## Caenorhabditis elegans CELE_M4.1 (FHA domain-containing protein)

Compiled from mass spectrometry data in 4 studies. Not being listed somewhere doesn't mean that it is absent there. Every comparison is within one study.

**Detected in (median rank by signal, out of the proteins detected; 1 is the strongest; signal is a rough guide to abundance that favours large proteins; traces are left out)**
whole organism: rank 2800 of 4500 (1 study)
young adult: rank 3400 of 5400 (1 study)

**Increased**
whole adult C. elegans worms; day 5 vs day 1 of adulthood, wild type: 1.9× (n=4)

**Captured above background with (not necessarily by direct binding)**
antiserum co-immunoprecipitations from lysate of mixed-stage Caenorhabditis elegans worms; Hsp16.2 pull-down vs pre-immune serum control, at 37 °C: 2.9× (n=3)